# Phage shock protein C, PspC (ZMO1065), Zymomonas mobilis

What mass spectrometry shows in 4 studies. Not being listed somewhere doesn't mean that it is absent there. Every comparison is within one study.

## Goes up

* cellobiose-adapted growth vs glucose growth — cell pellets of Zymomonas mobilis ZM4 expressing Caulobacter crescentus glycosyl hydrolase GH3 — 3.9x (n=3)
* aerobic vs anaerobic growth, rich medium, growth phase — Zymomonas mobilis ZM4 cells grown in rich medium with glucose — 2.5x (n=3)
* aerobic vs anaerobic growth, rich medium, stationary phase — Zymomonas mobilis ZM4 cells grown in rich medium with glucose — 3.3x (n=3)
* 0.3 M ethanol vs untreated minimal medium — Zymomonas mobilis ZM4 cultures grown anaerobically — 1.6x (n=3)
* 0.6 M ethanol vs untreated minimal medium — Zymomonas mobilis ZM4 cultures grown anaerobically — 2x (n=3)
* 0.8 M ethanol vs untreated minimal medium — Zymomonas mobilis ZM4 cultures grown anaerobically — 2x (n=3)
* 0.1 M isobutanol vs untreated minimal medium — Zymomonas mobilis ZM4 cultures grown anaerobically — 1.7x (n=4)
* 0.15 M isobutanol vs untreated minimal medium — Zymomonas mobilis ZM4 cultures grown anaerobically — 5.9x (n=4)

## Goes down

* oxygen exposure for 120 min vs anaerobic time zero — Zymomonas mobilis ZM4 cultures in minimal glucose medium — 2.2x (n=3)
* 100% hydrolysate vs minimal medium — Zymomonas mobilis ZM4 cultures grown anaerobically — 1.8x (n=3)